## Danio rerio esd (S-formylglutathione hydrolase)

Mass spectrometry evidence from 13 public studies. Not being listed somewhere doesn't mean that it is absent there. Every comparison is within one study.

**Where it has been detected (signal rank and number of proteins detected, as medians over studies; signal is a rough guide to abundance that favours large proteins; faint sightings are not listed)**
liver | rank 410 of 5200 (1 study)
sperm | rank 600 of 4700 (1 study)
atrium | rank 700 of 5300 (1 study)
ventricle | rank 680 of 5000 (1 study)
endothelial cells | rank 510 of 2000 (1 study)
eye | rank 800 of 2700 (1 study)
heart atrium | rank 440 of 830 (1 study)
embryo | rank 610 of 1500 (3 studies, 230 to 900)
heart | rank 610 of 1200 (1 study)
larval trunk | rank 1400 of 5700 (1 study)
PAC2 cells | rank 1700 of 6400 (1 study)

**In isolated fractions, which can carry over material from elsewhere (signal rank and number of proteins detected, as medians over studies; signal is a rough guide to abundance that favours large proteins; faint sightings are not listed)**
lens, cortex | rank 460 of 1600 (1 study)

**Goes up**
zebrafish PAC2 embryonic cell line cultured cells; day 28 (late stationary phase) vs day 4 (early exponential phase): 1.6x (n=3)